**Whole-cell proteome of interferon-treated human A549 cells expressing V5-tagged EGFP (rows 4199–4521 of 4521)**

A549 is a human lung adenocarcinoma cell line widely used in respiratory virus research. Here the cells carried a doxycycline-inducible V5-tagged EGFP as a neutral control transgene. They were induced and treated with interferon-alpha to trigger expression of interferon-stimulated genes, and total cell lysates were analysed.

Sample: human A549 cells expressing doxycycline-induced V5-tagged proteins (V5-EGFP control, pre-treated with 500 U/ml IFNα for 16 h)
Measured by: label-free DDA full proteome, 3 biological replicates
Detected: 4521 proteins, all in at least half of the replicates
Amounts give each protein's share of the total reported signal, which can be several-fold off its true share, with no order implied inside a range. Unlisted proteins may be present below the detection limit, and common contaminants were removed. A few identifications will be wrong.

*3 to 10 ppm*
Monoacylglycerol lipase ABHD6 (ABHD6) [Q9BV23]; Actin-related protein 5 (ACTR5) [Q9H9F9]; Apoptosis-enhancing nuclease (AEN) [Q8WTP8]; AF4/FMR2 family member 4 (AFF4) [Q9UHB7]; A-kinase anchor protein 17A (AKAP17A) [Q02040]; S-adenosylmethionine decarboxylase proenzyme (AMD1) [P17707]; N-acetylglucosamine-6-phosphate deacetylase (AMDHD2) [Q9Y303]; Anaphase-promoting complex subunit 13 (ANAPC13) [Q9BS18]; Ankyrin repeat and SAM domain-containing protein 1A (ANKS1A) [Q92625]; AP-1 complex subunit gamma-like 2 (AP1G2) [O75843]; DCC-interacting protein 13-beta (APPL2) [Q8NEU8]; Brefeldin A-inhibited guanine nucleotide-exchange protein 3 (ARFGEF3) [Q5TH69]; Rho GTPase-activating protein 26 (ARHGAP26) [Q9UNA1]; Rho GTPase-activating protein 27 (ARHGAP27) [Q6ZUM4]; Rho guanine nucleotide exchange factor 7 (ARHGEF7) [Q14155]; Armadillo repeat-containing protein 8 (ARMC8) [Q8IUR7]; Arf-GAP with SH3 domain, ANK repeat and PH domain-containing protein 1 (ASAP1) [Q9ULH1]; Autophagy-related protein 9A (ATG9A) [Q7Z3C6]; Ataxin-3 (ATXN3) [P54252]; Methylglutaconyl-CoA hydratase, mitochondrial (AUH) [Q13825]; Tyrosine-protein kinase receptor UFO (AXL) [P30530]; Beta-1,3-galactosyltransferase 6 (B3GALT6) [Q96L58]; B-cell lymphoma/leukemia 10 (BCL10) [O95999]; Biogenesis of lysosome-related organelles complex 1 subunit 1 (BLOC1S1) [P78537].
BCL2/adenovirus E1B 19 kDa protein-interacting protein 3 (BNIP3) [Q12983]; BLOC-1-related complex subunit 5 (BORCS5) [Q969J3]; Mitotic checkpoint serine/threonine-protein kinase BUB1 (BUB1) [O43683]; Uncharacterized protein C14orf119 (C14orf119) [Q9NWQ9]; UPF0711 protein C18orf21 (C18orf21) [Q32NC0]; UPF0449 protein C19orf25 (C19orf25) [Q9UFG5]; Uncharacterized protein C19orf47 (C19orf47) [Q8N9M1]; Uncharacterized protein C2orf72 (C2orf72) [A6NCS6]; Carbonic anhydrase 13 (CA13) [Q8N1Q1]; Carbonic anhydrase-related protein (CA8) [P35219]; Caspase activity and apoptosis inhibitor 1 (CAAP1) [Q9H8G2]; Cell adhesion molecule 4 (CADM4) [Q8NFZ8]; Calmodulin-regulated spectrin-associated protein 3 (CAMSAP3) [Q9P1Y5]; Caspase recruitment domain-containing protein 19 (CARD19) [Q96LW7]; Caspase recruitment domain-containing protein 8 (CARD8) [Q9Y2G2]; Girdin (CCDC88A) [Q3V6T2]; G2/mitotic-specific cyclin-B2 (CCNB2) [O95067]; Cyclin-L1 (CCNL1) [Q9UK58]; Cell division control protein 45 homolog (CDC45) [O75419]; Borealin (CDCA8) [Q53HL2]; Cyclin-dependent kinase 13 (CDK13) [Q14004]; Centromere protein X (CENPX) [A8MT69]; Cyclic GMP-AMP synthase (CGAS) [Q8N884]; Chromodomain-helicase-DNA-binding protein 1 (CHD1) [O14646].
Chromodomain-helicase-DNA-binding protein 2 (CHD2) [O14647]; Chromosome transmission fidelity protein 18 homolog (CHTF18) [Q8WVB6]; Claudin-1 (CLDN1) [O95832]; Claspin (CLSPN) [Q9HAW4]; CCR4-NOT transcription complex subunit 6 (CNOT6/CNOT6L) [Q9ULM6]; Protein canopy homolog 4 (CNPY4) [Q8N129]; Cytochrome c oxidase assembly factor 1 homolog (COA1) [Q9GZY4]; Conserved oligomeric Golgi complex subunit 1 (COG1) [Q8WTW3]; Conserved oligomeric Golgi complex subunit 8 (COG8) [Q96MW5]; COMM domain-containing protein 6 (COMMD6) [Q7Z4G1]; Ubiquinone biosynthesis O-methyltransferase, mitochondrial (COQ3) [Q9NZJ6]; Cleavage and polyadenylation specificity factor subunit 4 (CPSF4) [O95639]; Protein disulfide isomerase CRELD2 (CRELD2) [Q6UXH1]; Lambda-crystallin homolog (CRYL1) [Q9Y2S2]; CUE domain-containing protein 1 (CUEDC1) [Q9NWM3]; Pre-mRNA-splicing factor CWC22 homolog (CWC22) [Q9HCG8]; Pre-mRNA-splicing factor CWC25 homolog (CWC25) [Q9NXE8]; Coxsackievirus and adenovirus receptor (CXADR) [P78310]; DDB1- and CUL4-associated factor 8 (DCAF8) [Q5TAQ9]; Dynactin subunit 5 (DCTN5) [Q9BTE1]; Triacylglycerol hydrolase DDHD2 (DDHD2) [O94830]; Dehydrogenase/reductase SDR family member 11 (DHRS11) [Q6UWP2]; Polyprenol dehydrogenase (DHRSX) [Q8N5I4]; Disks large-associated protein 5 (DLGAP5) [Q15398].
ATP synthase subunit s, mitochondrial (DMAC2L) [Q99766]; Dynein axonemal assembly factor 10 (DNAAF10) [Q96MX6]; DnaJ homolog subfamily B member 14 (DNAJB14) [Q8TBM8]; DnaJ homolog subfamily C member 16 (DNAJC16) [Q9Y2G8]; Mitochondrial import inner membrane translocase subunit TIM14 (DNAJC19) [Q96DA6]; Dynamin-binding protein (DNMBP) [Q6XZF7]; 2-(3-amino-3-carboxypropyl)histidine synthase subunit 1 (DPH1) [Q9BZG8]; Dual specificity tyrosine-phosphorylation-regulated kinase 1A (DYRK1A/DYRK1B) [Q13627]; ER degradation-enhancing alpha-mannosidase-like protein 3 (EDEM3) [Q9BZQ6]; Eukaryotic elongation factor 2 kinase (EEF2K) [O00418]; Selenocysteine-specific elongation factor (EEFSEC) [P57772]; EF-hand calcium-binding domain-containing protein 5 (EFCAB5) [A4FU69]; Elongator complex protein 4 (ELP4) [Q96EB1]; Elongator complex protein 6 (ELP6) [Q0PNE2]; ER membrane protein complex subunit 9 (EMC9) [Q9Y3B6]; Ectonucleotide pyrophosphatase/phosphodiesterase family member 1 (ENPP1) [P22413]; DNA excision repair protein ERCC-5 (ERCC5) [P28715]; Transcription factor ETV6 (ETV6) [P41212]; Protein FAM98C (FAM98C) [Q17RN3]; FERM, ARHGEF and pleckstrin domain-containing protein 1 (FARP1) [Q9Y4F1]; F-box only protein 7 (FBXO7) [Q9Y3I1]; Fibroblast growth factor 2 (FGF2) [P09038]; FHF complex subunit HOOK-interacting protein 2B (FHIP2B) [Q86V87]; Formin-like protein 2 (FMNL2) [Q96PY5].
Fructosamine-3-kinase (FN3K) [Q9H479]; Fibronectin type-III domain-containing protein 3A (FNDC3A) [Q9Y2H6]; Protein furry homolog-like (FRYL) [O94915]; Ribosome-releasing factor 2, mitochondrial (GFM2) [Q969S9]; Vitamin K-dependent gamma-carboxylase (GGCX) [P38435]; Glycosyltransferase 8 domain-containing protein 1 (GLT8D1) [Q68CQ7]; Golgi SNAP receptor complex member 2 (GOSR2) [O14653]; Glycerophosphocholine phosphodiesterase GPCPD1 (GPCPD1) [Q9NPB8]; Beta-adrenergic receptor kinase 1 (GRK2) [P25098]; Genetic suppressor element 1 (GSE1) [Q14687]; General transcription factor IIH subunit 1 (GTF2H1) [P32780]; Guanylate kinase (GUK1) [Q16774]; Glucoside xylosyltransferase 1 (GXYLT1) [Q4G148]; HAUS augmin-like complex subunit 3 (HAUS3) [Q68CZ6]; HAUS augmin-like complex subunit 5 (HAUS5) [O94927]; HEAT repeat-containing protein 3 (HEATR3) [Q7Z4Q2]; HEAT repeat-containing protein 5A (HEATR5A) [Q86XA9]; HEAT repeat-containing protein 5B (HEATR5B) [Q9P2D3]; Probable E3 ubiquitin-protein ligase HERC1 (HERC1) [Q15751]; E3 ubiquitin-protein ligase HERC2 (HERC2) [O95714]; Probable E3 ubiquitin-protein ligase HERC6 (HERC6) [Q8IVU3]; Hereditary hemochromatosis protein (HFE) [Q30201]; Huntingtin-interacting protein 1-related protein (HIP1R) [O75146]; Iron-sulfur cluster co-chaperone protein HscB (HSCB) [Q8IWL3].
Iron-sulfur cluster assembly factor IBA57, mitochondrial (IBA57) [Q5T440]; Protein-S-isoprenylcysteine O-methyltransferase (ICMT) [O60725]; DNA-binding protein inhibitor ID-1 (ID1) [P41134]; Interferon-related developmental regulator 2 (IFRD2) [Q12894]; Protein IMPACT (IMPACT) [Q9P2X3]; Inositol polyphosphate-4-phosphatase type I A (INPP4A) [Q96PE3]; Integrator complex subunit 1 (INTS1) [Q8N201]; Integrator complex subunit 4 (INTS4) [Q96HW7]; Iron-sulfur cluster assembly 1 homolog, mitochondrial (ISCA1) [Q9BUE6]; T-cell immunomodulatory protein (ITFG1) [Q8TB96]; Keratinocyte-associated transmembrane protein 2 (KCT2) [Q8NC54]; KH homology domain-containing protein 4 (KHDC4) [Q7Z7F0]; Uncharacterized protein KIAA2013 (KIAA2013) [Q8IYS2]; Kinase D-interacting substrate of 220 kDa (KIDINS220) [Q9ULH0]; Kinesin-like protein KIF15 (KIF15) [Q9NS87]; Kinesin-like protein KIF1C (KIF1C) [O43896]; Kinesin-like protein KIF20A (KIF20A) [O95235]; Kinesin-like protein KIF3A (KIF3A) [Q9Y496]; Kinesin light chain 4 (KLC4) [Q9NSK0]; LINE-1 retrotransposable element ORF1 protein (L1RE1) [Q9UN81]; Leukocyte receptor cluster member 1 (LENG1) [Q96BZ8]; Lethal(2) giant larvae protein homolog 1 (LLGL1) [Q15334]; Lon protease homolog 2, peroxisomal (LONP2) [Q86WA8]; DISP complex protein LRCH3 (LRCH3) [Q96II8].
Leucine-rich repeat-containing protein 1 (LRRC1) [Q9BTT6]; Leucine-rich repeat-containing protein 41 (LRRC41) [Q15345]; Leucine-rich repeat and WD repeat-containing protein 1 (LRWD1) [Q9UFC0]; Repressor of RNA polymerase III transcription MAF1 homolog (MAF1) [Q9H063]; Lysosomal alpha-mannosidase (MAN2B1) [O00754]; Dual specificity mitogen-activated protein kinase kinase 7 (MAP2K7) [O14733]; Mitogen-activated protein kinase kinase kinase 21 (MAP3K21) [Q5TCX8]; Mediator of RNA polymerase II transcription subunit 14 (MED14) [O60244]; Mediator of RNA polymerase II transcription subunit 21 (MED21) [Q13503]; Mediator of RNA polymerase II transcription subunit 23 (MED23) [Q9ULK4]; Mediator of RNA polymerase II transcription subunit 24 (MED24) [O75448]; Mediator of RNA polymerase II transcription subunit 29 (MED29) [Q9NX70]; [F-actin]-monooxygenase MICAL3 (MICAL3) [Q7RTP6]; GATOR2 complex protein MIOS (MIOS) [Q9NXC5]; Max-like protein X (MLX) [Q9UH92]; Methionyl-tRNA formyltransferase, mitochondrial (MTFMT) [Q96DP5]; Translation initiation factor IF-3, mitochondrial (MTIF3) [Q9H2K0]; Phosphatidylinositol-3-phosphate phosphatase MTMR1 (MTMR1) [Q13613]; Myotubularin-related protein 12 (MTMR12) [Q9C0I1]; Methionine synthase (MTR) [Q99707]; Interferon-induced GTP-binding protein Mx2 (MX2) [P20592]; Unconventional myosin-Id (MYO1D) [O94832]; Alpha/beta-tubulin-N-acetyltransferase 9 (NAT9) [Q9BTE0]; Neurobeachin-like protein 2 (NBEAL2) [Q6ZNJ1].
Condensin-2 complex subunit D3 (NCAPD3) [P42695]; Nucleoporin NDC1 (NDC1) [Q9BTX1]; NEDD4 family-interacting protein 1 (NDFIP1) [Q9BT67]; NADPH-dependent diflavin oxidoreductase 1 (NDOR1) [Q9UHB4]; Protein NDRG2 (NDRG2) [Q9UN36]; Complex I intermediate-associated protein 30, mitochondrial (NDUFAF1) [Q9Y375]; NADH dehydrogenase (ubiquinone) complex I, assembly factor 6 (NDUFAF6) [Q330K2]; Adaptin ear-binding coat-associated protein 2 (NECAP2) [Q9NVZ3]; Neogenin (NEO1) [Q92859]; Neurofibromin (NF1) [P21359]; NF-kappa-B inhibitor beta (NFKBIB) [Q15653]; NHL repeat-containing protein 3 (NHLRC3) [Q5JS37]; NLR family member X1 (NLRX1) [Q86UT6]; NmrA-like family domain-containing protein 1 (NMRAL1) [Q9HBL8]; E3 SUMO-protein ligase NSE2 (NSMCE2) [Q96MF7]; 5'-nucleotidase domain-containing protein 2 (NT5DC2) [Q9H857]; Origin recognition complex subunit 5 (ORC5) [O43913]; ORM1-like protein 3 (ORMDL3) [Q8N138]; Oxysterol-binding protein-related protein 3 (OSBPL3) [Q9H4L5]; Poly(ADP-ribose) glycohydrolase (PARG) [Q86W56]; Protein polybromo-1 (PBRM1) [Q86U86]; Chronophin (PDXP) [Q96GD0]; Pleckstrin homology-like domain family B member 1 (PHLDB1) [Q86UU1]; E3 SUMO-protein ligase PIAS1 (PIAS1) [O75925].
GPI ethanolamine phosphate transferase 3, catalytic subunit (PIGO) [Q8TEQ8]; Phosphoinositide 3-kinase adapter protein 1 (PIK3AP1) [Q6ZUJ8]; Phosphatidylinositol 5-phosphate 4-kinase type-2 alpha (PIP4K2A) [P48426]; Membrane-associated phosphatidylinositol transfer protein 1 (PITPNM1) [O00562]; Membrane-associated tyrosine- and threonine-specific cdc2-inhibitory kinase (PKMYT1) [Q99640]; Plakophilin-4 (PKP4) [Q99569]; 1-phosphatidylinositol 4,5-bisphosphate phosphodiesterase beta-4 (PLCB4) [Q15147]; Pleckstrin homology domain-containing family A member 7 (PLEKHA7) [Q6IQ23]; Polyamine-modulated factor 1 (PMF1) [Q6P1K2]; Mismatch repair endonuclease PMS2 (PMS2) [P54278]; Patatin-like phospholipase domain-containing protein 6 (PNPLA6) [Q8IY17]; Pogo transposable element with KRAB domain (POGK) [Q9P215]; DNA polymerase epsilon catalytic subunit A (POLE) [Q07864]; DNA-directed RNA polymerase I subunit RPA43 (POLR1F) [Q3B726]; DNA-directed RNA polymerase III subunit RPC1 (POLR3A) [O14802]; DNA-directed RNA polymerase III subunit RPC4 (POLR3D) [P05423]; DNA-directed RNA polymerase III subunit RPC6 (POLR3F) [Q9H1D9]; DNA-directed RNA polymerase III subunit RPC7 (POLR3G) [O15318]; Nuclear envelope pore membrane protein POM 121 (POM121) [Q96HA1]; Protoporphyrinogen oxidase (PPOX) [P50336]; Neurabin-1 (PPP1R9A) [Q9ULJ8]; Serine/threonine-protein phosphatase 2A 55 kDa regulatory subunit B delta isoform (PPP2R2D) [Q66LE6]; Inactive tyrosine-protein kinase PRAG1 (PRAG1) [Q86YV5]; Protein arginine N-methyltransferase 9 (PRMT9) [Q6P2P2].
Phosphoribosyltransferase domain-containing protein 1 (PRTFDC1) [Q9NRG1]; Pentatricopeptide repeat-containing protein 1, mitochondrial (PTCD1) [O75127]; Phosphatidylserine synthase 1 (PTDSS1) [P48651]; Receptor-type tyrosine-protein phosphatase F (PTPRF) [P10586]; Ras-related protein Rab-23 (RAB23) [Q9ULC3]; Ras-related protein Rab-27A (RAB27A) [P51159]; Rab GTPase-binding effector protein 2 (RABEP2) [Q9H5N1]; DNA repair protein RAD51 homolog 3 (RAD51C) [O43502]; Ran-binding protein 9 (RANBP9) [Q96S59]; Ras GTPase-activating protein 1 (RASA1) [P20936]; Transcription factor RelB (RELB) [Q01201]; Rapamycin-insensitive companion of mTOR (RICTOR) [Q6R327]; E3 ubiquitin-protein ligase RNF31 (RNF31) [Q96EP0]; Ribonuclease P protein subunit p38 (RPP38) [P78345]; Regulatory-associated protein of mTOR (RPTOR) [Q8N122]; Mitochondrial mRNA pseudouridine synthase RPUSD3 (RPUSD3) [Q6P087]; Serine/Arginine-related protein 53 (RSRC1) [Q96IZ7]; RUS family member 1 (RUSF1) [Q96GQ5]; Sterile alpha motif domain-containing protein 11 (SAMD11) [Q96NU1]; Sex comb on midleg-like protein 2 (SCML2) [Q9UQR0]; Selenoprotein F (SELENOF) [O60613]; Serpin B8 (SERPINB8) [P50452]; Small glutamine-rich tetratricopeptide repeat-containing protein beta (SGTB) [Q96EQ0]; SH3KBP1-binding protein 1 (SHKBP1) [Q8TBC3].
Nucleotide exchange factor SIL1 (SIL1) [Q9H173]; NAD-dependent protein deacetylase sirtuin-1 (SIRT1) [Q96EB6]; NAD-dependent protein deacylase sirtuin-6 (SIRT6) [Q8N6T7]; Solute carrier family 12 member 4 (SLC12A4) [Q9UP95]; Acetyl-coenzyme A transporter 1 (SLC33A1) [O00400]; Solute carrier family 35 member F2 (SLC35F2) [Q8IXU6]; Schlafen family member 5 (SLFN5) [Q08AF3]; Mothers against decapentaplegic homolog 5 (SMAD5/SMAD1) [Q99717]; Beta-1-syntrophin (SNTB1) [Q13884]; Sorting nexin-15 (SNX15) [Q9NRS6]; Sorting nexin-18 (SNX18) [Q96RF0]; Spermatogenesis-associated protein 20 (SPATA20) [Q8TB22]; Kinetochore protein Spc25 (SPC25) [Q9HBM1]; SLIT-ROBO Rho GTPase-activating protein 1 (SRGAP1) [Q7Z6B7]; Signal transducer and activator of transcription 5B (STAT5B/STAT5A) [P51692]; STEAP1 protein (STEAP1) [Q9UHE8]; Syntaxin-binding protein 4 (STXBP4) [Q6ZWJ1]; SURP and G-patch domain-containing protein 1 (SUGP1) [Q8IWZ8]; Sulfotransferase 1C2 (SULT1C2) [O00338]; Sushi domain-containing protein 2 (SUSD2) [Q9UGT4]; Pre-mRNA-splicing factor SYF2 (SYF2) [O95926]; Synaptotagmin-like protein 4 (SYTL4) [Q96C24]; TGF-beta-activated kinase 1 and MAP3K7-binding protein 2 (TAB2) [Q9NYJ8]; TAF6-like RNA polymerase II p300/CBP-associated factor-associated factor 65 kDa subunit 6L (TAF6L) [Q9Y6J9].
Threonine--tRNA ligase, mitochondrial (TARS2) [Q9BW92]; TBC1 domain family member 10A (TBC1D10A) [Q9BXI6]; TBC1 domain family member 17 (TBC1D17) [Q9HA65]; Transcription factor 12 (TCF12) [Q99081]; Terminal nucleotidyltransferase 4B (TENT4B) [Q8NDF8]; Dimethyladenosine transferase 1, mitochondrial (TFB1M) [Q8WVM0]; Thiamine-triphosphatase (THTPA) [Q9BU02]; Protein TMED8 (TMED8) [Q6PL24]; Transmembrane protein 132A (TMEM132A) [Q24JP5]; Transmembrane protein 51 (TMEM51) [Q9NW97]; Tumor necrosis factor receptor superfamily member 1A (TNFRSF1A) [P19438]; Apoptosis-stimulating of p53 protein 2 (TP53BP2) [Q13625]; Trafficking protein particle complex subunit 1 (TRAPPC1) [Q9Y5R8]; Trafficking protein particle complex subunit 12 (TRAPPC12) [Q8WVT3]; Trafficking protein particle complex subunit 2B (TRAPPC2B/TRAPPC2) [P0DI82]; Tripartite motif-containing protein 14 (TRIM14) [Q14142]; Transcription intermediary factor 1-alpha (TRIM24) [O15164]; Tetraspanin-6 (TSPAN6) [O43657]; TELO2-interacting protein 2 (TTI2) [Q6NXR4]; Alpha-tocopherol transfer protein-like (TTPAL) [Q9BTX7]; Golgi apparatus membrane protein TVP23 homolog B (TVP23B/TVP23C) [Q9NYZ1]; Ubiquitin conjugation factor E4 A (UBE4A) [Q14139]; Ubiquitin conjugation factor E4 B (UBE4B) [O95155]; Putative E3 ubiquitin-protein ligase UBR7 (UBR7) [Q8N806].
Uridine-cytidine kinase-like 1 (UCKL1) [Q9NWZ5]; Serine/threonine-protein kinase ULK3 (ULK3) [Q6PHR2]; Protein unc-13 homolog B (UNC13B) [O14795]; Nucleolar pre-ribosomal-associated protein 1 (URB1) [O60287]; Unhealthy ribosome biogenesis protein 2 homolog (URB2) [Q14146]; Up-regulator of cell proliferation (URGCP) [Q8TCY9]; Ubiquitin carboxyl-terminal hydrolase 25 (USP25) [Q9UHP3]; Probable U3 small nucleolar RNA-associated protein 11 (UTP11) [Q9Y3A2]; Guanine nucleotide exchange factor VAV2 (VAV2) [P52735]; Villin-1 (VIL1) [P09327]; Very low-density lipoprotein receptor (VLDLR) [P98155]; Intermembrane lipid transfer protein VPS13A (VPS13A) [Q96RL7]; Vacuolar protein sorting-associated protein 18 homolog (VPS18) [Q9P253]; Vacuolar protein sorting-associated protein 41 homolog (VPS41) [P49754]; Vacuolar protein sorting-associated protein 51 homolog (VPS51) [Q9UID3]; WD repeat-containing protein 48 (WDR48) [Q8TAF3]; tRNA (34-2'-O)-methyltransferase regulator WDR6 (WDR6) [Q9NNW5]; WD repeat-containing protein 62 (WDR62) [O43379]; WD repeat-containing protein 89 (WDR89) [Q96FK6]; WD repeat-containing protein 91 (WDR91) [A4D1P6]; Telomerase Cajal body protein 1 (WRAP53) [Q9BUR4]; Exportin-4 (XPO4) [Q9C0E2]; Protein yippee-like 5 (YPEL5) [P62699]; Zinc finger CCCH domain-containing protein 13 (ZC3H13) [Q5T200].
Zinc finger CCCH domain-containing protein 7B (ZC3H7B) [Q9UGR2]; Zinc finger protein OZF (ZNF146) [Q15072]; Outer kinetochore KNL1 complex subunit ZWINT (ZWINT) [O95229]; Protein zyg-11 homolog B (ZYG11B) [Q9C0D3]; Zinc finger ZZ-type and EF-hand domain-containing protein 1 (ZZEF1) [O43149].

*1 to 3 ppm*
Divergent protein kinase domain 2A (DIPK2A) [Q8NDZ4]; Gamma-glutamylaminecyclotransferase (GGACT) [Q9BVM4]; Integrin alpha-1 (ITGA1) [P56199]; Sacsin (SACS) [Q9NZJ4]; Probable helicase senataxin (SETX) [Q7Z333]; Taperin (TPRN) [Q4KMQ1].